UPF0098 protein Rv2140c (Rv2140c) in Mycobacterium tuberculosis

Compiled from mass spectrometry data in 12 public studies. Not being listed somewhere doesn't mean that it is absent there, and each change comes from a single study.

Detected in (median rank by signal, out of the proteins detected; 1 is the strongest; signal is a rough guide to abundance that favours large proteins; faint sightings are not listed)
• cultured cells; rank 130 of 2000 (11 studies, middle half 66 to 180)

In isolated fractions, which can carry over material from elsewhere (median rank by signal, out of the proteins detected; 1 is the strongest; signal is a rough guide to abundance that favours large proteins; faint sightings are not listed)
• cultured cells, culture medium; rank 40 of 760 (2 studies, 26 to 53)

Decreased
• acid stress pH 4.5 vs pH 6.5, in culture filtrate of Mycobacterium tuberculosis clinical isolate S169 cultures: 2.6x (n=3)